Title: IGKV2-30 Immunoglobulin kappa variable 2-30 in Homo sapiens

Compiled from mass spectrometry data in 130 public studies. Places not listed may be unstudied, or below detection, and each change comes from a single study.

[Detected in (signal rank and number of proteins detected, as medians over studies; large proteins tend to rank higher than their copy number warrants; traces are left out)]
- follicular fluid [#23 of 980 (1 study)]
- seroma fluid [#21 of 210 (1 study)]
- saliva [#89 of 790 (7 studies, 44 to 480)]
- carotid artery [#190 of 2200 (1 study)]
- aortic valve [#320 of 3800 (1 study)]
- blood plasma [#110 of 370 (41 studies, middle half 67 to 150)]
- bronchoalveolar lavage fluid (Homo sapiens with Severe acute respiratory syndrome coronavirus 2) [#170 of 720 (1 study)]
- feces [#160 of 610 (1 study)]
- blood serum [#120 of 370 (18 studies, middle half 110 to 160)]
- cerebrospinal fluid [#230 of 1000 (9 studies, middle half 160 to 240)]
- gingival crevicular fluid [#220 of 880 (1 study)]
- nasal secretions [#280 of 1400 (1 study)]
- urine [#340 of 2000 (5 studies, 110 to 710)]
- tumor interstitial fluid [#380 of 2200 (1 study)]
- synovial fluid [#180 of 490 (1 study)]
- saliva (microbial community with Homo sapiens) [#280 of 1100 (1 study)]
- uterine fluid [#480 of 2400 (1 study)]
- aqueous humor [#260 of 700 (2 studies, 170 to 350)]
- lymph node [#470 of 2000 (1 study)]
- ovarian tumor [#1100 of 8900 (1 study)]
- medulloblastoma [#1100 of 8200 (1 study)]
- medulloblastoma tumor [#1100 of 8300 (1 study)]
- dermal interstitial fluid [#290 of 480 (1 study)]
- bronchoalveolar lavage fluid [#620 of 1900 (4 studies, 220 to 3100)]
- rectal cancer [#940 of 4000 (1 study)]
- mammary gland [#490 of 950 (1 study)]
- lung tumor [#1600 of 6800 (2 studies, 1400 to 1800)]
- colon goblet cells [#1900 of 6800 (1 study)]
- sonicate fluid [#1200 of 2700 (1 study)]
- skeletal muscle fibers [#1100 of 2000 (4 studies, 860 to 1600)]
- thyroid [#1100 of 1900 (1 study)]
- skeletal muscle [#1200 of 2000 (2 studies, 1100 to 1300)]
- breast tumor [#2400 of 6700 (1 study)]
- pancreas [#2300 of 6400 (1 study)]
- liver [#2600 of 7000 (2 studies, 1300 to 4000)]
- muscle-tendon tissue [#1800 of 3000 (1 study)]
- lung [#2500 of 5900 (2 studies, 270 to 4800)]
- oral squamous cell carcinoma [#2300 of 4600 (1 study)]
- thoracic aorta [#3500 of 6800 (1 study)]
- CA1 region of hippocampus [#3100 of 5300 (1 study)]
- right atrium [#3400 of 5200 (1 study)]
- prefrontal cortex [#5300 of 8500 (1 study)]

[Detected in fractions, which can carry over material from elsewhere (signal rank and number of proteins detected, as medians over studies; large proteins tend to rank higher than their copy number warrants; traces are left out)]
- blood serum, pH 3 detergent phase fraction [#27 of 140 (1 study)]
- kidney machine perfusate, depleted of abundant proteins [#59 of 600 (1 study)]
- blood serum, pH 3 aqueous phase fraction [#30 of 130 (1 study)]
- bone marrow, extracellular vesicles [#82 of 950 (1 study)]
- cerebrospinal fluid, bead-enriched fraction [#82 of 880 (1 study)]
- blood serum, pH 7 detergent phase fraction [#46 of 170 (1 study)]
- blood plasma, extracellular vesicles [#130 of 830 (5 studies, 30 to 400)]
- cerebrospinal fluid, extracellular vesicles [#180 of 1300 (1 study)]
- amniotic fluid, extracellular vesicles [#820 of 4100 (2 studies, 560 to 1100)]

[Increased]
- RIPA-soluble protein fraction of human liver tissue | severe alcohol-related hepatitis vs healthy liver | 2.7x (n=11)
- tissue-engineered human veins | reconditioning with whole blood vs decellularized | 11x (n=15)

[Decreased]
- human blood serum | multiple myeloma vs healthy control | 3.1x (n=5)